centromere protein V (CENPV), Equus caballus [ENSECAP00000004187]

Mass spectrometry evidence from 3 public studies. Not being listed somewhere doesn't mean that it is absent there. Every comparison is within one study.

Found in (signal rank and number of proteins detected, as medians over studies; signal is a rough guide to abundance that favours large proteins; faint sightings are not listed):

- articular cartilage  #1300 of 3000 (1 study)
- endometrium  #1200 of 2000 (1 study)
- left ventricle  #2000 of 4500 (1 study)
- right ventricle  #2000 of 4600 (1 study)
- left atrium  #2100 of 4500 (1 study)
- right atrium  #2300 of 4800 (1 study)